Mus musculus Ctsz, Cathepsin Z [Q9WUU7] (entries 1 to 250 of 500)

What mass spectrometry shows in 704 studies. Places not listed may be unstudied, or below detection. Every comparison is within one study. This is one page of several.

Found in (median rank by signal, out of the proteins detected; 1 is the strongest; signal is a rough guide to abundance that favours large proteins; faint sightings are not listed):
  splenic red pulp macrophages [rank 54 of 6400 (1 study)]
  macrophages [rank 70 of 5500 (2 studies, 40 to 99)]
  bone marrow-derived dendritic cells (Mus musculus with Murine coronavirus) [rank 51 of 2600 (1 study)]
  cultured microglia [rank 86 of 7000 (1 study)]
  BV-2 cells [rank 98 of 6000 (5 studies, 59 to 2200)]
  spinal cord macrophages [rank 130 of 8400 (1 study)]
  bone marrow-derived dendritic cells [rank 80 of 2900 (2 studies, 42 to 120)]
  immortalized bone marrow-derived macrophages [rank 120 of 4400 (5 studies, 32 to 400)]
  microglia [rank 170 of 5600 (10 studies, middle half 130 to 220)]
  J774A.1 cells [rank 140 of 3200 (2 studies, 40 to 230)]
  IMG microglial cells [rank 230 of 7700 (2 studies, 200 to 260)]
  Hoxb8-derived macrophages [rank 200 of 5100 (2 studies, 160 to 230)]
  renal proximal tubule cells [rank 130 of 2000 (1 study)]
  BMA3.1A7 cells [rank 220 of 5500 (1 study)]
  gonadal white adipocytes [rank 270 of 7600 (1 study)]
  bone marrow-derived macrophages [rank 180 of 3600 (13 studies, middle half 130 to 360)]
  bone marrow inflammatory monocytes [rank 270 of 6700 (1 study)]
  osteoclasts [rank 200 of 3400 (1 study)]
  mast cells [rank 290 of 6600 (1 study)]
  peritoneal macrophages [rank 300 of 6800 (1 study)]
  hepatoma cells [rank 360 of 8600 (1 study)]
  RAW264.7 cells [rank 240 of 3800 (6 studies, 44 to 620)]
  alveolar macrophages [rank 250 of 4000 (1 study)]
  liver sinusoidal endothelial cells [rank 320 of 6500 (1 study)]
  bone marrow-derived macrophages (Mus musculus with Mycobacterium avium) [rank 180 of 2100 (1 study)]
  urine [rank 100 of 580 (7 studies, 68 to 230)]
  AML cells [rank 310 of 5600 (1 study)]
  tenocytes [rank 330 of 6200 (1 study)]
  pelvis [rank 330 of 6100 (1 study)]
  forearm bone [rank 340 of 6400 (1 study)]
  liver-recruited macrophages [rank 290 of 4600 (1 study)]
  cerebrospinal fluid [rank 130 of 900 (8 studies, middle half 120 to 160)]
  femur [rank 270 of 3700 (2 studies, 240 to 310)]
  amniotic fluid [rank 110 of 530 (1 study)]
  liver endothelial cells [rank 320 of 4100 (1 study)]
  primary hepatocytes [rank 360 of 4900 (2 studies, 200 to 520)]
  pancreatic ductal adenocarcinoma xenograft (Homo sapiens with Mus musculus) [rank 280 of 2800 (1 study)]
  peritoneal exudate cells [rank 380 of 4700 (1 study)]
  pancreatic cancer organoids [rank 390 of 5100 (1 study)]
  N9 microglia [rank 450 of 6300 (1 study)]
  reprogrammed hepatocytes [rank 360 of 3800 (1 study)]
  Hoxb8-derived neutrophils [rank 370 of 3900 (1 study)]
  hematopoietic stem cells [rank 420 of 5100 (2 studies, 160 to 680)]
  calvaria [rank 420 of 4600 (1 study)]
  spleen [rank 490 of 6300 (12 studies, middle half 280 to 810)]
  marginal zone B cells [rank 440 of 4900 (1 study)]
  splenic marginal zone B cells [rank 450 of 4900 (1 study)]
  kidney tubules [rank 500 of 6100 (2 studies, 430 to 570)]
  bronchoalveolar lavage fluid [rank 280 of 1900 (2 studies, 190 to 370)]
  RAW264.7 cells (Mus musculus with Streptococcus suis) [rank 350 of 2800 (1 study)]
  seminal vesicle fluid [rank 150 of 530 (2 studies, 100 to 200)]
  lineage-negative bone marrow cells [rank 430 of 4000 (1 study)]
  bone marrow [rank 350 of 2600 (5 studies, 290 to 500)]
  preosteoclasts [rank 510 of 5600 (1 study)]
  blood myeloid cells [rank 530 of 6000 (1 study)]
  intestine [rank 540 of 6000 (4 studies, 120 to 1100)]
  tear fluid [rank 260 of 1300 (2 studies, 210 to 320)]
  pancreatic cancer cells [rank 630 of 7100 (1 study)]
  leukemia stem cells [rank 580 of 6100 (2 studies, 290 to 880)]
  orthotopic ovarian tumor [rank 230 of 930 (1 study)]
  bone marrow monocytes [rank 480 of 4100 (1 study)]
  immortalized macrophages [rank 440 of 3400 (2 studies, 130 to 750)]
  neuroblastoma tumor [rank 700 of 8200 (2 studies, 650 to 740)]
  thoracic aorta [rank 690 of 7900 (1 study)]
  MEF cells [rank 560 of 5100 (1 study)]
  small intestine epithelium [rank 520 of 4200 (2 studies, 450 to 580)]
  jejunum [rank 540 of 4500 (4 studies, 180 to 940)]
  inhibitory forebrain neurons [rank 500 of 3800 (1 study)]
  Y1 cells [rank 470 of 3400 (1 study)]
  hepatocytes [rank 590 of 5300 (4 studies, 110 to 920)]
  monocytic MDSCs [rank 350 of 1900 (1 study)]
  EpH4 cells [rank 350 of 1800 (1 study)]
  Hoxb8 progenitor cells [rank 590 of 4800 (1 study)]
  ear dermis [rank 390 of 2000 (1 study)]
  kidney medullary cells [rank 580 of 4200 (1 study)]
  back skin dermis [rank 390 of 1900 (1 study)]
  E0771 cells [rank 710 of 6000 (1 study)]
  Hoxb8-FL cells [rank 470 of 2600 (1 study)]
  thymus [rank 820 of 7800 (3 studies, 770 to 1100)]
  intestinal epithelial cells [rank 810 of 7300 (1 study)]
  C2C12 myotubes [rank 580 of 3700 (4 studies, 510 to 1100)]
  ascites [rank 370 of 1500 (2 studies, 280 to 460)]
  fibroblasts [rank 870 of 7900 (1 study)]
  skin fibroblasts [rank 720 of 5400 (1 study)]
  lung neutrophils [rank 620 of 4000 (2 studies, 530 to 720)]
  subcutaneous white adipose tissue [rank 780 of 6100 (3 studies, 480 to 850)]
  cortical GFP-negative cells [rank 630 of 3900 (2 studies, 470 to 790)]
  colon (Mus musculus with Citrobacter rodentium) [rank 700 of 4700 (1 study)]
  gonadal adipose tissue [rank 820 of 6400 (1 study)]
  cortex [rank 840 of 6700 (1 study)]
  C2C12 cells [rank 810 of 6100 (2 studies, 640 to 980)]
  liver [rank 720 of 4800 (90 studies, middle half 520 to 1000)]
  intestinal organoids [rank 750 of 4600 (3 studies, 680 to 1100)]
  pancreatic epithelial cells [rank 820 of 5400 (1 study)]
  cardiac outflow tract [rank 900 of 6200 (1 study)]
  kidney abscess (Mus musculus with Staphylococcus aureus) [rank 530 of 2100 (1 study)]
  glomerulus [rank 740 of 4200 (5 studies, 340 to 1400)]
  J774A.1 cells (Mus musculus with Mycobacterium smegmatis) [rank 240 of 430 (1 study)]
  kidney glomerulus [rank 1100 of 8800 (1 study)]
  pericytes [rank 840 of 5000 (1 study)]
  bone marrow neutrophils [rank 730 of 3700 (4 studies, 260 to 1800)]
  podocytes [rank 900 of 5500 (2 studies, 95 to 1700)]
  AML12 cells [rank 780 of 4100 (3 studies, 530 to 1400)]
  mIMCD-3 cells [rank 890 of 5100 (2 studies, 860 to 920)]
  ovary [rank 1000 of 6900 (2 studies, 870 to 1200)]
  cancer-associated fibroblasts [rank 940 of 5500 (1 study)]
  aorta [rank 850 of 4400 (3 studies, 840 to 1200)]
  kidney [rank 920 of 5100 (27 studies, middle half 760 to 1100)]
  embryo [rank 980 of 5700 (1 study)]
  kidney (Mus musculus with Mouse kidney parvovirus) [rank 600 of 2100 (1 study)]
  blood progenitor cells [rank 1200 of 8300 (1 study)]
  lung [rank 930 of 5000 (21 studies, middle half 740 to 1400)]
  lymph node fibroblastic reticular cells [rank 690 of 2800 (1 study)]
  blood serum [rank 390 of 840 (3 studies, 110 to 440)]
  visceral adipose tissue [rank 1100 of 6300 (2 studies, 720 to 1400)]
  saliva [rank 710 of 2700 (1 study)]
  activated B cells [rank 1200 of 7800 (2 studies, 1100 to 1300)]
  induced regulatory T cells [rank 850 of 3800 (1 study)]
  pancreatic beta cells [rank 720 of 2700 (2 studies, 260 to 1200)]
  calvarial osteoblasts [rank 970 of 4800 (1 study)]
  hematopoietic progenitor cells [rank 1100 of 6600 (1 study)]
  glomeruli [rank 1400 of 9700 (1 study)]
  cortical astrocytes [rank 1100 of 6500 (1 study)]
  blood basophils [rank 860 of 3700 (1 study)]
  subcutaneous adipose tissue [rank 1100 of 6200 (2 studies, 1100 to 1200)]
  MutuDC cells [rank 1100 of 6400 (1 study)]
  peritoneal mast cells [rank 980 of 4700 (1 study)]
  LM3 cells [rank 1100 of 5800 (1 study)]
  hepatocellular carcinoma tumor [rank 480 of 1100 (1 study)]
  blood plasma [rank 420 of 840 (10 studies, middle half 260 to 460)]
  pancreatic islets [rank 1100 of 5700 (6 studies, 830 to 1600)]
  Paneth cells [rank 1000 of 4600 (1 study)]
  GT1-7 cells [rank 930 of 3700 (1 study)]
  Paneth cells (Mus musculus with Salmonella enterica) [rank 1000 of 4600 (1 study)]
  cochlea [rank 550 of 1300 (1 study)]
  synovial fluid [rank 680 of 2000 (1 study)]
  C2C12 myoblasts [rank 640 of 1700 (1 study)]
  colon epithelial cells [rank 1100 of 4700 (5 studies, 790 to 1800)]
  epididymal white adipose tissue [rank 1100 of 4800 (5 studies, 53 to 1200)]
  preMegE bone marrow progenitors [rank 1000 of 4200 (1 study)]
  lung adenocarcinoma cells [rank 1200 of 5500 (1 study)]
  cardiomyocytes [rank 1200 of 5500 (1 study)]
  ileum (Mus musculus with Schistosoma mansoni) [rank 520 of 1100 (1 study)]
  Hepa 1-6 cells [rank 1300 of 6100 (2 studies, 830 to 1700)]
  embryonic fibroblasts [rank 1200 of 5100 (24 studies, middle half 910 to 1800)]
  CT26 cells [rank 750 of 2100 (1 study)]
  colon [rank 960 of 3400 (11 studies, middle half 720 to 1100)]
  adipose tissue [rank 1300 of 6500 (1 study)]
  cortico-hippocampal neurons [rank 1000 of 3800 (1 study)]
  B16 cells [rank 1200 of 5600 (1 study)]
  mammary xenograft tumor (Homo sapiens with Mus musculus) [rank 1500 of 8100 (1 study)]
  cecum [rank 1100 of 4200 (1 study)]
  lung tumor [rank 1200 of 5000 (2 studies, 630 to 1700)]
  brown adipose tissue [rank 1100 of 4300 (11 studies, middle half 860 to 1200)]
  stomach [rank 1500 of 7700 (3 studies, 1200 to 2200)]
  abscess interface (Mus musculus with Staphylococcus aureus) [rank 810 of 2200 (1 study)]
  small intestine [rank 1300 of 6000 (2 studies, 990 to 1700)]
  lung fibroblasts [rank 1500 of 7100 (1 study)]
  B cells [rank 1400 of 6000 (3 studies, 670 to 2700)]
  CD4+ T cells [rank 1400 of 6600 (8 studies, middle half 1300 to 1700)]
  lens [rank 980 of 3100 (2 studies, 930 to 1000)]
  MIN6 cells [rank 1400 of 5600 (2 studies, 990 to 1700)]
  brain endothelial cells [rank 1200 of 4300 (5 studies, 820 to 1500)]
  Ba/F3 cells [rank 1300 of 4900 (3 studies, 1100 to 1400)]
  T cells [rank 1400 of 5700 (2 studies, 1300 to 1400)]
  mesangial cells [rank 1100 of 3500 (1 study)]
  large intestine [rank 1600 of 7300 (1 study)]
  nucleus pulposus [rank 1200 of 4300 (1 study)]
  colon epithelium (Mus musculus with Citrobacter rodentium) [rank 1500 of 6300 (1 study)]
  kidney cortex [rank 780 of 1700 (2 studies, 510 to 1100)]
  cortical cultures [rank 1200 of 4200 (1 study)]
  skin [rank 980 of 2700 (3 studies, 590 to 1100)]
  MH22a cells [rank 1500 of 6300 (1 study)]
  dorsal root ganglion [rank 1700 of 7900 (3 studies, 1400 to 2300)]
  Neuro-2a cells [rank 1400 of 5200 (4 studies, 560 to 1700)]
  cortical cultures (Mus musculus with Human alphaherpesvirus 1) [rank 1200 of 4100 (1 study)]
  sciatic nerve [rank 1500 of 5500 (6 studies, 750 to 2000)]
  spleen B cells [rank 1500 of 5900 (2 studies, 1200 to 1800)]
  peripheral nerve [rank 1100 of 2900 (1 study)]
  preCFU-E bone marrow progenitors [rank 1300 of 4400 (1 study)]
  paw skin [rank 1700 of 6900 (2 studies, 1100 to 2300)]
  tendon [rank 1200 of 3600 (1 study)]
  small cell lung cancer cells [rank 1500 of 5700 (1 study)]
  activated splenocytes [rank 1500 of 5000 (1 study)]
  iKras PDAC cells [rank 1500 of 5100 (1 study)]
  bEnd.3 cells [rank 1500 of 5300 (2 studies, 1500 to 1600)]
  aortic arch [rank 870 of 1700 (3 studies, 260 to 880)]
  CD8+ T cells [rank 1700 of 6600 (13 studies, middle half 1600 to 2200)]
  NCU10K cells [rank 1300 of 3600 (1 study)]
  cytotoxic T cells [rank 1800 of 6600 (5 studies, 1200 to 2300)]
  fetal liver HSPCs [rank 1400 of 3800 (1 study)]
  spinal cord stem cell cultures [rank 1500 of 4900 (1 study)]
  gonadal white adipose tissue [rank 730 of 1000 (1 study)]
  lymph node T cells [rank 1900 of 7000 (1 study)]
  prostate [rank 1300 of 3100 (2 studies, 1000 to 1500)]
  ileum [rank 1400 of 3600 (2 studies, 690 to 2100)]
  spermatogonia [rank 2000 of 7300 (1 study)]
  retinal progenitor cells [rank 1600 of 4700 (1 study)]
  circle of Willis [rank 1500 of 4000 (1 study)]
  LSK hematopoietic stem and progenitor cells [rank 920 of 1500 (1 study)]
  sublingual gland [rank 1500 of 3900 (1 study)]
  forepaw [rank 1400 of 3500 (1 study)]
  forebrain [rank 2100 of 7600 (1 study)]
  muscle stem cells [rank 1900 of 5900 (2 studies, 590 to 3100)]
  intestinal crypts [rank 1500 of 3800 (2 studies, 940 to 2000)]
  NIH-3T3 cells [rank 1700 of 4900 (7 studies, 1000 to 2700)]
  diaphragm [rank 1900 of 6100 (1 study)]
  γδT17 cells [rank 1900 of 6100 (1 study)]
  adult worm (Schistosoma mansoni with Mus musculus) [rank 900 of 1300 (1 study)]
  TtT/GF cells [rank 1100 of 2000 (1 study)]
  astrocytes [rank 2100 of 6800 (2 studies, 1400 to 2800)]
  alveolar type 2 cells [rank 1600 of 3700 (1 study)]
  CGR8 cells [rank 2000 of 6000 (1 study)]
  pluripotent stem cells [rank 2100 of 7000 (1 study)]
  left atrium [rank 1900 of 5300 (2 studies, 1700 to 2100)]
  naive CD8+ T cells [rank 1800 of 4700 (2 studies, 1200 to 2400)]
  neocortex [rank 1900 of 5100 (1 study)]
  pancreas [rank 2300 of 7400 (2 studies, 1900 to 2700)]
  morula [rank 1700 of 4300 (2 studies, 1700 to 1800)]
  cortical neurons [rank 2100 of 6200 (2 studies)]
  olfactory bulb [rank 1900 of 5200 (2 studies, 1700 to 2100)]
  spleen T cells [rank 1600 of 3300 (1 study)]
  blastocyst [rank 1900 of 4400 (3 studies, 1600 to 2300)]
  right atrium [rank 2100 of 5500 (2 studies, 1800 to 2400)]
  primary myoblasts [rank 2000 of 5000 (2 studies, 750 to 3300)]
  head [rank 2200 of 5800 (1 study)]
  prefrontal cortex [rank 2200 of 6200 (3 studies, 1900 to 3800)]
  KP-1 cells [rank 1700 of 3600 (1 study)]
  LLC cells [rank 2100 of 5500 (1 study)]
  pulmonary artery smooth muscle cells [rank 1400 of 2200 (1 study)]
  back skin [rank 1800 of 3600 (1 study)]
  Pfa1 embryonic fibroblasts [rank 1500 of 2800 (1 study)]
  soleus muscle [rank 2000 of 4500 (6 studies, 1200 to 3500)]
  rectus femoris muscle [rank 1500 of 2700 (1 study)]
  superior mesenteric artery [rank 1500 of 2400 (1 study)]
  granulosa cells [rank 1700 of 3200 (1 study)]
  reticulocytes [rank 1300 of 1900 (1 study)]
  natural killer cells [rank 2000 of 4600 (2 studies, 1700 to 2300)]
  cardiac endothelial cells [rank 1400 of 2100 (1 study)]
  posterior presomitic mesoderm [rank 2600 of 7400 (1 study)]
  forebrain excitatory neurons [rank 2100 of 4700 (1 study)]
  quadriceps muscle [rank 2000 of 4200 (2 studies, 1700 to 2300)]
  skeletal muscle [rank 1900 of 3700 (10 studies, middle half 1400 to 2100)]
  3T3-L1 adipocytes [rank 1700 of 3000 (1 study)]
  cecal submucosal edema [rank 1400 of 2100 (1 study)]
  spinal cord [rank 2300 of 5300 (2 studies, 2200 to 2400)]
  dentate gyrus [rank 2000 of 3800 (2 studies, 1800 to 2200)]
  neural stem cells [rank 2500 of 6000 (2 studies, 1900 to 3200)]
  submandibular gland [rank 2100 of 3900 (1 study)]
  muscle [rank 2000 of 3500 (1 study)]